Krt73 (Keratin, type II cytoskeletal 73) in Mus musculus

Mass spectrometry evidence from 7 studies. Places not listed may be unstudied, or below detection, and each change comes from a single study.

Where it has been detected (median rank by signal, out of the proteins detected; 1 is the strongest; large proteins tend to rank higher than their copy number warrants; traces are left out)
  tear fluid: no. 240 of 1100 (1 study)
  skin: no. 660 of 5400 (2 studies, 390 to 940)
  saliva: no. 710 of 2700 (1 study)
  back skin: no. 1200 of 3600 (1 study)
  back skin dermis: no. 1100 of 1900 (1 study)
  forepaw: no. 2400 of 3500 (1 study)

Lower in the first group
  imiquimod with vehicle gel vs vehicle gel only, in back skin of adult mice: 12-fold (n=6)